**KIF23, Kinesin-like protein in Gallus gallus**

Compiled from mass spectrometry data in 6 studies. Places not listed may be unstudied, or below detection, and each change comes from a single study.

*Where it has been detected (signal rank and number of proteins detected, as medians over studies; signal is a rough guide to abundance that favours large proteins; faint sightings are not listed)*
• midbrain: rank 1300 of 5800 (1 study)
• DT40 cells: rank 2100 of 5100 (2 studies, 1800 to 2400)
• bursa of Fabricius (Gallus gallus with Reticuloendotheliosis virus): rank 3400 of 5600 (1 study)

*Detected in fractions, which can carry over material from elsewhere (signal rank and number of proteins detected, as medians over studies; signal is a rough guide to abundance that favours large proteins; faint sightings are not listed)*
• DT40 cells, chromatin: rank 660 of 4200 (1 study)

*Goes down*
• day 6 vs day 1 of chondrogenic culture [chondrogenic micromass cultures from chicken embryonic limb bud chondroprogenitor cells]: 2.2-fold (n=3)

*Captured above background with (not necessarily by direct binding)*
• anti-GFP pull-down of PCM1-GFP vs IgG control pull-down [pull-downs of centriolar satellites from sucrose gradient fractions of chicken DT40 cells expressing PCM1-GFP]: 43-fold (n=5)

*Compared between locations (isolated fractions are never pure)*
• migrasomes (collagen) vs cell body [Gallus gallus embryo cells]: 2-fold higher (n=3)
• migrasomes (trypsin) vs cell body [Gallus gallus embryo cells]: 2.3-fold higher (n=2)